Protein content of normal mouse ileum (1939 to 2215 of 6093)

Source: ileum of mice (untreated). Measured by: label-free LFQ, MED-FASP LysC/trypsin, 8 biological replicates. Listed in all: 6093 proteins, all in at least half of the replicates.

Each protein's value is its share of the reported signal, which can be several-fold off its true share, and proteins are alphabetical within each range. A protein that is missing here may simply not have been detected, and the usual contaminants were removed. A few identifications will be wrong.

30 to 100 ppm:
Gene	Description
2900026A02Rik	RIKEN cDNA 2900026A02 gene
Abcb7	Iron-sulfur clusters transporter ABCB7, mitochondrial
Abi1	Abl interactor 1
Abr	Active breakpoint cluster region-related protein
Acot2	Acyl-coenzyme A thioesterase 2, mitochondrial
Acox3	Peroxisomal acyl-coenzyme A oxidase 3
Acp1	Low molecular weight phosphotyrosine protein phosphatase
Acsl3	Fatty acid CoA ligase Acsl3
Acss2	Acetyl-coenzyme A synthetase, cytoplasmic
Acy3	N-acyl-aromatic-L-amino acid amidohydrolase (carboxylate-forming)
Ada	Adenosine deaminase
Agk	Acylglycerol kinase, mitochondrial
Agrn	Agrin
Ahsg	Alpha-2-HS-glycoprotein
Akap9	A-kinase anchor protein 9
Aldh1a3	Retinaldehyde dehydrogenase 3
Aldh5a1	Succinate-semialdehyde dehydrogenase, mitochondrial
Aldh7a1	Alpha-aminoadipic semialdehyde dehydrogenase
Anapc1	Anaphase-promoting complex subunit 1
Anp32e	Acidic leucine-rich nuclear phosphoprotein 32 family member E
Ap2s1	AP-2 complex subunit sigma
Arhgef1	Rho guanine nucleotide exchange factor 1
Arih1	E3 ubiquitin-protein ligase ARIH1
Armt1	Damage-control phosphatase ARMT1
Arpc5l	Actin-related protein 2/3 complex subunit 5-like protein
Atg7	Ubiquitin-like modifier-activating enzyme ATG7
Atl2	Atlastin-2
Atox1	Copper transport protein ATOX1
Atp6v0a1	V-type proton ATPase 116 kDa subunit a 1
Atp6v0a2	V-type proton ATPase 116 kDa subunit a 2
Atp6v0d1	V-type proton ATPase subunit d 1
Atp6v1f	V-type proton ATPase subunit F
Atp6v1h	V-type proton ATPase subunit H
Baiap2l1	BAR/IMD domain-containing adapter protein 2-like 1
Baiap2l2	BAR/IMD domain-containing adapter protein 2-like 2
Bax	Apoptosis regulator BAX
Baz1b	Tyrosine-protein kinase BAZ1B
Bche	Cholinesterase
Bspry	B box and SPRY domain-containing protein
Btnl1	Butyrophilin-like protein 1
C1galt1	Glycoprotein-N-acetylgalactosamine 3-beta-galactosyltransferase 1
Capn13	Calpain-13
Cars1	Cysteine--tRNA ligase, cytoplasmic
Cask	Peripheral plasma membrane protein CASK
Casp6	Caspase-6
Ccdc22	Coiled-coil domain-containing protein 22
Cd63	CD63 antigen
Cds1	Phosphatidate cytidylyltransferase 1
Celf1	CUGBP Elav-like family member 1
Ces1c	Carboxylesterase 1C
Chga	Chromogranin-A
Clu	Clusterin
Cmpk2	UMP-CMP kinase 2, mitochondrial
Cmtr1	Cap-specific mRNA (nucleoside-2'-O-)-methyltransferase 1
Cnn3	Calponin-3
Coa3	Cytochrome c oxidase assembly factor 3 homolog, mitochondrial
Cog1	Conserved oligomeric Golgi complex subunit 1
Cog5	Conserved oligomeric Golgi complex subunit 5
Cog6	Conserved oligomeric Golgi complex subunit 6
Cog8	Conserved oligomeric Golgi complex subunit 8
Col4a2	Collagen alpha-2(IV) chain
Col5a1	Collagen alpha-1(V) chain
Cops2	COP9 signalosome complex subunit 2
Cracr2a	EF-hand calcium-binding domain-containing protein 4B
Crot	Peroxisomal carnitine O-octanoyltransferase
Csk	Tyrosine-protein kinase CSK
Csnk2b	Casein kinase II subunit beta
Cstf2	Cleavage stimulation factor subunit 2
Ctsz	Cathepsin Z
Cul2	Cullin-2
Cul3	Cullin-3
Cybc1	Cytochrome b-245 chaperone 1
Cyp4f16	Cytochrome P450 CYP4F16
Dapk3	Death-associated protein kinase 3
Dctn3	Dynactin subunit 3
Ddi2	Protein DDI1 homolog 2
Ddrgk1	DDRGK domain-containing protein 1
Ddx23	Probable ATP-dependent RNA helicase DDX23
Ddx42	ATP-dependent RNA helicase DDX42
Decr2	Peroxisomal 2,4-dienoyl-CoA reductase [(3E)-enoyl-CoA-producing]
Dhcr7	7-dehydrocholesterol reductase
Dlg1	Disks large homolog 1
Dnaja3	DnaJ homolog subfamily A member 3, mitochondrial
Dnttip2	Deoxynucleotidyltransferase terminal-interacting protein 2
Dpm1	Dolichol-phosphate mannosyltransferase subunit 1
Eci2	Enoyl-CoA delta isomerase 2
Eif2b5	Translation initiation factor eIF2B subunit epsilon
Elmo3	Engulfment and cell motility protein 3
Endog	Endonuclease G, mitochondrial
Eps15	Epidermal growth factor receptor substrate 15
Eps15l1	Epidermal growth factor receptor substrate 15-like 1
Exoc3	Exocyst complex component 3
Exoc3l4	Exocyst complex component 3-like protein 4
Exosc6	Exosome complex component MTR3
Fam98b	Protein FAM98B
Fbll1	RNA 2'-O-methyltransferase FBLL1
Fdxr	NADPH:adrenodoxin oxidoreductase, mitochondrial
Fkbp8	Peptidyl-prolyl cis-trans isomerase FKBP8
Fmo4	Dimethylaniline monooxygenase [N-oxide-forming] 4
Fryl	FRY like transcription coactivator
Fubp3	Far upstream element (FUSE) binding protein 3
Galk2	N-acetylgalactosamine kinase
Gclc	Glutamate--cysteine ligase catalytic subunit
Gclm	Glutamate--cysteine ligase regulatory subunit
Gfm2	Ribosome-releasing factor 2, mitochondrial
Gga1	ADP-ribosylation factor-binding protein GGA1
Gnaq	Guanine nucleotide-binding protein G(q) subunit alpha
Gnas	Guanine nucleotide-binding protein G(s) subunit alpha isoforms short
Gng5	Guanine nucleotide-binding protein G(I)/G(S)/G(O) subunit gamma-5
Golga2	Golgin subfamily A member 2
Golga4	Golgin subfamily A member 4
Golim4	Golgi integral membrane protein 4
Gpx4	Phospholipid hydroperoxide glutathione peroxidase GPX4
Gstm5	Glutathione S-transferase Mu 5
Gzma	Granzyme A
H2-DMa	H2-M alpha
H2-DMb1	Class II histocompatibility antigen, M beta 1 chain
H2ac20/Hist2h2aa1	Histone H2A type 2-C
Hacd3	Very-long-chain (3R)-3-hydroxyacyl-CoA dehydratase 3
Hcls1	Hematopoietic lineage cell-specific protein
Hgs	Hepatocyte growth factor-regulated tyrosine kinase substrate
Hsd3b3/Hsd3b6	3 beta-hydroxysteroid dehydrogenase/Delta 5-->4-isomerase type 3
Ifi35	Interferon-induced 35 kDa protein homolog
Ighv1-81	Immunoglobulin heavy variable 1-81
Igtp	Immunity-related GTPase family M protein 3
Ints1	Integrator complex subunit 1
Ipo4	Importin-4
Kgd4	Alpha-ketoglutarate dehydrogenase component 4
Kiaa2013	Uncharacterized protein KIAA2013
Kif2a	Kinesin-like protein KIF2A
Kras	GTPase KRas
L1cam	Neural cell adhesion molecule L1
Lamp1	Lysosome-associated membrane glycoprotein 1
Ldb3	LIM domain-binding protein 3
Ldhb	L-lactate dehydrogenase B chain
Lig1	DNA ligase 1
Lims1	LIM and senescent cell antigen-like-containing domain protein 1
Lin7c	Protein lin-7 homolog C
Lipe	Hormone-sensitive lipase
Lmod1	Leiomodin-1
Lpcat2	Lysophosphatidylcholine acyltransferase 2
Lsr	Lipolysis-stimulated lipoprotein receptor
Luc7l3	Luc7-like protein 3
Lyn	Tyrosine-protein kinase Lyn
M6pr	Cation-dependent mannose-6-phosphate receptor
Map1s	Microtubule-associated protein 1S
Mapk14	Mitogen-activated protein kinase 14
Mat2b	Methionine adenosyltransferase 2 subunit beta
Mcam	Cell surface glycoprotein MUC18
Mccc2	Methylcrotonoyl-CoA carboxylase beta chain, mitochondrial
Mgam2-ps	Sucrase-isomaltase, intestinal
Mgat4c	Alpha-1,3-mannosyl-glycoprotein 4-beta-N-acetylglucosaminyltransferase C
Micos10	MICOS complex subunit Mic10
Micu1	Calcium uptake protein 1, mitochondrial
Micu2	Calcium uptake protein 2, mitochondrial
Mpdu1	Mannose-P-dolichol utilization defect 1 protein
Mrpl15	Large ribosomal subunit protein uL15m
Mrpl4	Large ribosomal subunit protein uL4m
Mrpl43	Large ribosomal subunit protein mL43
Mrps30	Large ribosomal subunit protein mL65
Mtap	S-methyl-5'-thioadenosine phosphorylase
Mtm1	Myotubularin
Myadm	Myeloid-associated differentiation marker
Myl12a	Myosin, light chain 12A, regulatory, non-sarcomeric
Myo1e	Unconventional myosin-Ie
Mzb1	Marginal zone B- and B1-cell-specific protein
Naa25	N-alpha-acetyltransferase 25, NatB auxiliary subunit
Naxe	NAD(P)H-hydrate epimerase
Ndufa3	NADH dehydrogenase [ubiquinone] 1 alpha subcomplex subunit 3
Ndufs5	NADH dehydrogenase [ubiquinone] iron-sulfur protein 5
Nme3	Nucleoside diphosphate kinase 3
Nmi	N-myc-interactor
Npepl1	Probable aminopeptidase NPEPL1
Nqo2	Ribosyldihydronicotinamide dehydrogenase [quinone]
Nrdc	Nardilysin
Nsa2	Ribosome biogenesis protein NSA2 homolog
Nup107	Nuclear pore complex protein Nup107
Nup85	Nuclear pore complex protein Nup85
Ociad1	OCIA domain-containing protein 1
Paics	Bifunctional phosphoribosylaminoimidazole carboxylase/phosphoribosylaminoimidazole succinocarboxamide synthetase
Parp4	Protein mono-ADP-ribosyltransferase PARP4
Pcsk1n	ProSAAS
Pdk3	[Pyruvate dehydrogenase (acetyl-transferring)] kinase isozyme 3, mitochondrial
Pdlim7	PDZ and LIM domain protein 7
Pef1	Peflin
Pigt	GPI-anchor transamidase component PIGT
Pkn1	Serine/threonine-protein kinase N1
Plcg2	1-phosphatidylinositol 4,5-bisphosphate phosphodiesterase gamma-2
Plgrkt	Plasminogen receptor (KT)
Plpbp	Pyridoxal phosphate homeostasis protein
Plrg1	Pleiotropic regulator 1
Pmpca	Mitochondrial-processing peptidase subunit alpha
Pmpcb	Mitochondrial-processing peptidase subunit beta
Pnliprp2	Pancreatic lipase-related protein 2
Pnpla6	Patatin-like phospholipase domain-containing protein 6
Ppm1g	Protein phosphatase 1G
Ppp1r7	Protein phosphatase 1 regulatory subunit 7
Ppp2r5a	Serine/threonine-protein phosphatase 2A 56 kDa regulatory subunit alpha isoform
Prkaa1	5'-AMP-activated protein kinase catalytic subunit alpha-1
Psip1	PC4 and SFRS1-interacting protein
Psmg2	Proteasome assembly chaperone 2
Ptcd3	Small ribosomal subunit protein mS39
Ptk7	Inactive tyrosine-protein kinase 7
Ptpn6	Tyrosine-protein phosphatase non-receptor type 6
Pts	6-pyruvoyl tetrahydrobiopterin synthase
Qsox1	Sulfhydryl oxidase 1
Rab21	Ras-related protein Rab-21
Rad21	Double-strand-break repair protein rad21 homolog
Rbm8a	RNA-binding protein 8A
Rcn2	Reticulocalbin-2
Relch	RAB11-binding protein RELCH
Retsat	All-trans-retinol 13,14-reductase
Rin1	Ras and Rab interactor 1
Rpa1	Replication protein A 70 kDa DNA-binding subunit
Sap18	Histone deacetylase complex subunit SAP18
Sart1	U4/U6.U5 tri-snRNP-associated protein 1
Sart3	Spliceosome associated factor 3, U4/U6 recycling protein
Scarb2	Lysosome membrane protein 2
Sdc1	Syndecan-1
Sdf2l1	Stromal cell-derived factor 2-like protein 1
Sdf4	45 kDa calcium-binding protein
Sec24b	SEC24 homolog B, COPII coat complex component
Shtn1	Shootin-1
Slc15a1	Solute carrier family 15 member 1
Slc1a5	Neutral amino acid transporter B(0)
Slc27a2	Long-chain fatty acid transport protein 2
Slk	STE20-like serine/threonine-protein kinase
Smarcd2	SWI/SNF-related matrix-associated actin-dependent regulator of chromatin subfamily D member 2
Smarce1	SWI/SNF-related matrix-associated actin-dependent regulator of chromatin subfamily E member 1
Smc2	Structural maintenance of chromosomes protein 2
Smpd3	Sphingomyelin phosphodiesterase 3
Smu1	WD40 repeat-containing protein SMU1
Snrnp40	U5 small nuclear ribonucleoprotein 40 kDa protein
Snrpf	Small nuclear ribonucleoprotein F
Snx4	Sorting nexin-4
Sorbs1	Sorbin and SH3 domain-containing protein 1
Sort1	Sortilin
Spcs1	Signal peptidase complex subunit 1
Spg7	Mitochondrial inner membrane m-AAA protease component paraplegin
Sphk2	Sphingosine kinase 2
Spint1	Kunitz-type protease inhibitor 1
Srm	Spermidine synthase
Srpk1	SRSF protein kinase 1
Stag2	Cohesin subunit SA-2
Stxbp2	Syntaxin-binding protein 2
Stxbp3	Syntaxin-binding protein 3
Synj2bp	Synaptojanin-2-binding protein
Synpo2	Synaptopodin-2
Tapbpl	Tapasin-related protein
Tbl2	Transducin beta-like protein 2
Tgfb1i1	Transforming growth factor beta-1-induced transcript 1 protein
Thnsl2	Threonine synthase-like 2
Tmed3	Transmembrane emp24 domain-containing protein 3
Tmed5	Transmembrane emp24 domain-containing protein 5
Tmigd1	Transmembrane and immunoglobulin domain-containing protein 1
Tmx1	Thioredoxin-related transmembrane protein 1
Top2a	DNA topoisomerase 2-alpha
Tram1	Translocating chain-associated membrane protein 1
Twf2	Twinfilin-2
Txndc12	Thioredoxin domain-containing protein 12
Ube2m	NEDD8-conjugating enzyme Ubc12
Ubtf	Nucleolar transcription factor 1
Ubxn4	UBX domain-containing protein 4
Ufc1	Ubiquitin-fold modifier-conjugating enzyme 1
Ufsp2	Ufm1-specific protease 2
Usp15	Ubiquitin carboxyl-terminal hydrolase 15
Usp24	Ubiquitin carboxyl-terminal hydrolase 24
Usp4	Ubiquitin carboxyl-terminal hydrolase 4
Usp47	Ubiquitin carboxyl-terminal hydrolase 47
Vac14	Protein VAC14 homolog
Vps45	Vacuolar protein sorting-associated protein 45
Vta1	Vacuolar protein sorting-associated protein VTA1 homolog
Wbp11	WW domain-binding protein 11
Wipf2	WAS/WASL-interacting protein family member 2
Yipf3	Protein YIPF3
Ythdf3	YTH domain-containing family protein 3
Zyx	Zyxin